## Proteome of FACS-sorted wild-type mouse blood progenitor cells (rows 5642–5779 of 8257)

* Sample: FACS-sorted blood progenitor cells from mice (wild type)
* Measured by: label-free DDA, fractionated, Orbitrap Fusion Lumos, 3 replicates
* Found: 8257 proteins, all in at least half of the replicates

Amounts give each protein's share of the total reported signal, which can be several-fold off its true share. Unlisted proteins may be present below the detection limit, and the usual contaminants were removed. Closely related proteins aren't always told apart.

* Pik3c2a – Phosphatidylinositol 4-phosphate 3-kinase C2 domain-containing subunit alpha: 6.6 ppm
* Cep76 – Centrosomal protein of 76 kDa: 6.6 ppm
* Higd1a – HIG1 domain family member 1A, mitochondrial: 6.6 ppm
* Chid1 – Chitinase domain-containing protein 1: 6.6 ppm
* Pdgfrb – Platelet-derived growth factor receptor beta: 6.6 ppm
* Ctbs – Di-N-acetylchitobiase: 6.6 ppm
* Lrp5 – Low-density lipoprotein receptor-related protein 5: 6.5 ppm
* Pgs1 – CDP-diacylglycerol--glycerol-3-phosphate 3-phosphatidyltransferase, mitochondrial: 6.5 ppm
* Ostc – Oligosaccharyltransferase complex subunit OSTC: 6.5 ppm
* Notch2 – Neurogenic locus notch homolog protein 2: 6.5 ppm
* Med26 – Mediator of RNA polymerase II transcription subunit 26: 6.5 ppm
* Gdap2 – Ganglioside-induced differentiation-associated protein 2: 6.5 ppm
* Kmt5c – Histone-lysine N-methyltransferase KMT5C: 6.5 ppm
* Gstk1 – Glutathione S-transferase kappa 1: 6.5 ppm
* Plxnb2 – Plexin-B2: 6.5 ppm
* Gns – N-acetylglucosamine-6-sulfatase: 6.5 ppm
* Slc25a15 – Mitochondrial ornithine transporter 1: 6.5 ppm
* Supt7l – STAGA complex 65 subunit gamma: 6.5 ppm
* Casp9 – Caspase-9: 6.5 ppm
* Rilpl2 – RILP-like protein 2: 6.5 ppm
* Llgl1 – Lethal(2) giant larvae protein homolog 1: 6.5 ppm
* Cers5 – Ceramide synthase 5: 6.5 ppm
* Firrm – FIGNL1-interacting regulator of recombination and mitosis: 6.5 ppm
* Hmbox1 – Homeobox-containing protein 1: 6.5 ppm
* Dot1l – Histone-lysine N-methyltransferase, H3 lysine-79 specific: 6.5 ppm
* Eaf1 – ELL-associated factor 1: 6.5 ppm
* Mast3 – Microtubule-associated serine/threonine-protein kinase 3: 6.4 ppm
* Mlxip – MLX-interacting protein: 6.4 ppm
* Taf1c – TATA box-binding protein-associated factor RNA polymerase I subunit C: 6.4 ppm
* Kiaa0319l – Dyslexia-associated protein KIAA0319-like protein: 6.4 ppm
* Phc1 – Polyhomeotic-like protein 1: 6.4 ppm
* Arhgef40 – Rho guanine nucleotide exchange factor 40: 6.4 ppm
* Ggnbp2 – Gametogenetin-binding protein 2: 6.4 ppm
* Polr3g – DNA-directed RNA polymerase III subunit RPC7: 6.4 ppm
* Man1a2 – Mannosyl-oligosaccharide 1,2-alpha-mannosidase IB: 6.4 ppm
* Pi4k2a – Phosphatidylinositol 4-kinase type 2-alpha: 6.4 ppm
* Pcgf6 – Polycomb group RING finger protein 6: 6.4 ppm
* Ndufaf3 – NADH dehydrogenase [ubiquinone] 1 alpha subcomplex assembly factor 3: 6.4 ppm
* Arrdc1 – Arrestin domain-containing protein 1: 6.4 ppm
* Pitpnc1 – Cytoplasmic phosphatidylinositol transfer protein 1: 6.4 ppm
* Lmf2 – Lipase maturation factor 2: 6.4 ppm
* Syvn1 – E3 ubiquitin-protein ligase synoviolin: 6.4 ppm
* Pabir1 – P2R1A-PPP2R2A-interacting phosphatase regulator 1: 6.4 ppm
* Zzz3 – ZZ-type zinc finger-containing protein 3: 6.4 ppm
* Map1lc3b – Microtubule-associated protein 1 light chain 3 beta: 6.4 ppm
* Man1a1 – Mannosyl-oligosaccharide 1,2-alpha-mannosidase IA: 6.4 ppm
* Septin5 – Septin-5: 6.4 ppm
* Lemd2 – LEM domain-containing protein 2: 6.4 ppm
* Pip5k1c – Phosphatidylinositol 4-phosphate 5-kinase type-1 gamma: 6.4 ppm
* Stx2 – Syntaxin-2: 6.4 ppm
* Mcm8 – DNA helicase MCM8: 6.3 ppm
* Cd9 – CD9 antigen: 6.3 ppm
* Mrpl42 – Large ribosomal subunit protein mL42: 6.3 ppm
* Aspm – Abnormal spindle-like microcephaly-associated protein homolog: 6.3 ppm
* Polr3k – DNA-directed RNA polymerase III subunit RPC10: 6.3 ppm
* Dnajc25 – DnaJ homolog subfamily C member 25: 6.3 ppm
* Speer1g – Spermatogenesis associated glutamate (E)-rich protein 1G: 6.3 ppm
* Foxj3 – Forkhead box protein J3: 6.3 ppm
* Scoc – Short coiled-coil protein: 6.3 ppm
* Med30 – Mediator of RNA polymerase II transcription subunit 30: 6.3 ppm
* Smarca2 – SWI/SNF-related matrix-associated actin-dependent regulator of chromatin subfamily A member 2: 6.3 ppm
* Ppm1h – Protein phosphatase 1H: 6.3 ppm
* Rmdn2 – Regulator of microtubule dynamics protein 2: 6.3 ppm
* Eif1b – Eukaryotic translation initiation factor 1b: 6.3 ppm
* Znrf2 – E3 ubiquitin-protein ligase ZNRF2: 6.3 ppm
* Ubash3b – Ubiquitin-associated and SH3 domain-containing protein B: 6.3 ppm
* Pdf – Peptide deformylase, mitochondrial: 6.3 ppm
* Gzf1 – GDNF-inducible zinc finger protein 1: 6.3 ppm
* Atp8b4 – Phospholipid-transporting ATPase: 6.3 ppm
* Atp5mc2 – ATP synthase F(0) complex subunit C2, mitochondrial: 6.3 ppm
* 9930111J21Rik2 – RIKEN cDNA 9930111J21 gene 2: 6.3 ppm
* Zfand5 – AN1-type zinc finger protein 5: 6.3 ppm
* Itprid2 – Protein ITPRID2: 6.3 ppm
* Pdp1 – [Pyruvate dehydrogenase [acetyl-transferring]]-phosphatase 1, mitochondrial: 6.2 ppm
* Mrps14 – Small ribosomal subunit protein uS14m: 6.2 ppm
* Ogfod3 – 2-oxoglutarate and iron-dependent oxygenase domain-containing protein 3: 6.2 ppm
* Mybl2 – Myb-related protein B: 6.2 ppm
* Med7 – Mediator of RNA polymerase II transcription subunit 7: 6.2 ppm
* Dhcr7 – 7-dehydrocholesterol reductase: 6.2 ppm
* Homer1 – Homer protein homolog 1: 6.2 ppm
* Serpinb9 – Leukocyte elastase inhibitor: 6.2 ppm
* Stard5 – StAR-related lipid transfer protein 5: 6.2 ppm
* Ccdc149 – Coiled-coil domain containing 149: 6.2 ppm
* Ckap2l – Cytoskeleton-associated protein 2-like: 6.2 ppm
* Ppp1r9a – Neurabin-1: 6.2 ppm
* Lman2l – VIP36-like protein: 6.2 ppm
* Asb6 – Ankyrin repeat and SOCS box protein 6: 6.2 ppm
* Pusl1 – tRNA pseudouridine synthase-like 1: 6.2 ppm
* Ift80 – Intraflagellar transport protein 80 homolog: 6.2 ppm
* Oas1a – 2'-5'-oligoadenylate synthase 1A: 6.2 ppm
* Tbc1d10c – Carabin: 6.2 ppm
* Dpy19l1 – Protein C-mannosyl-transferase DPY19L1: 6.2 ppm
* Tax1bp3 – Tax1-binding protein 3: 6.2 ppm
* Ric1 – Guanine nucleotide exchange factor subunit RIC1: 6.2 ppm
* Tom1l1 – TOM1-like protein 1: 6.2 ppm
* Tspan31 – Tetraspanin-31: 6.2 ppm
* Gtf2h4 – General transcription factor IIH subunit 4: 6.2 ppm
* Fbxl19 – F-box/LRR-repeat protein 19: 6.1 ppm
* Itga5 – Integrin alpha-5: 6.1 ppm
* Tnik – Traf2 and NCK-interacting protein kinase: 6.1 ppm
* Idua – Alpha-L-iduronidase: 6.1 ppm
* 4930453N24Rik – Uncharacterized protein C3orf38 homolog: 6.1 ppm
* Wdtc1 – WD and tetratricopeptide repeats protein 1: 6.1 ppm
* Nlrx1 – NLR family member X1: 6.1 ppm
* Rnf168 – E3 ubiquitin-protein ligase RNF168: 6.1 ppm
* Hspa12b – Heat shock 70 kDa protein 12B: 6.1 ppm
* Tfeb – Transcription factor EB: 6.1 ppm
* Psrc1 – Proline/serine-rich coiled-coil protein 1: 6.1 ppm
* Pacc1 – Proton-activated chloride channel: 6.1 ppm
* Trim41 – E3 ubiquitin-protein ligase TRIM41: 6.1 ppm
* Necap1 – Adaptin ear-binding coat-associated protein 1: 6.1 ppm
* Plekhm1 – Pleckstrin homology domain-containing family M member 1: 6.1 ppm
* Pygo2 – Pygopus 2: 6.1 ppm
* Gtpbp3 – 5-taurinomethyluridine-[tRNA] synthase subunit GTPB3, mitochondrial: 6.1 ppm
* Fam76a – Protein FAM76A: 6.1 ppm
* Pot1 – Protection of telomeres protein 1: 6.1 ppm
* Mef2c – Myocyte-specific enhancer factor 2C: 6.1 ppm
* Ing2 – Inhibitor of growth protein 2: 6.1 ppm
* Gpr132 – Probable G-protein coupled receptor 132: 6.1 ppm
* Aass – Alpha-aminoadipic semialdehyde synthase, mitochondrial: 6.1 ppm
* Pcgf5 – Polycomb group RING finger protein 5: 6.1 ppm
* Irf5 – Interferon regulatory factor 5: 6.1 ppm
* Ppp2r2d – Serine/threonine-protein phosphatase 2A 55 kDa regulatory subunit B delta isoform: 6.1 ppm
* Nudt7 – Peroxisomal coenzyme A diphosphatase NUDT7: 6 ppm
* Ube2j2 – Ubiquitin-conjugating enzyme E2 J2: 6 ppm
* Ddx19b – RNA helicase: 6 ppm
* Slc35b2 – Adenosine 3'-phospho 5'-phosphosulfate transporter 1: 6 ppm
* Adgrl4 – Adhesion G protein-coupled receptor L4: 6 ppm
* Hacl1 – 2-hydroxyacyl-CoA lyase 1: 6 ppm
* Pkig – cAMP-dependent protein kinase inhibitor gamma: 6 ppm
* Mlx – Max-like protein X: 6 ppm
* Tmed1 – Transmembrane emp24 domain-containing protein 1: 6 ppm
* Cenpu – Centromere protein U: 6 ppm
* Erich1 – Glutamate rich 1: 6 ppm
* Nynrin – Protein NYNRIN: 6 ppm
* Urm1 – Ubiquitin-related modifier 1: 6 ppm
* Ankrd49 – Ankyrin repeat domain-containing protein 49: 6 ppm
* Mtnd1 – NADH-ubiquinone oxidoreductase chain 1: 6 ppm